## Metabolites identified in fruit-flavoured whole-milk yogurt by positive-mode LC-MS/MS

A fruit-variety yogurt made from whole cow's milk was frozen, extracted with ethanol and analysed by reverse-phase liquid chromatography with tandem mass spectrometry in positive ion mode. Besides fermented milk, such products contain fruit preparations and sweeteners. Compounds were named by library matching of fragment spectra.

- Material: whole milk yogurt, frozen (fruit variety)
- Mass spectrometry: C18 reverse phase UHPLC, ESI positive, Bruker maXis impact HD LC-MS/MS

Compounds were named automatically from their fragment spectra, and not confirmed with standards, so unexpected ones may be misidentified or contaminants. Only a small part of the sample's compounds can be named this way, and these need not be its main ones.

- Glycerophosphocholine
- Lumichrome
- Phenylalanine
- Riboflavin
- Tryptophan

Riboflavin was identified together with lumichrome, a product formed when riboflavin is degraded by light, which is a known process in dairy foods.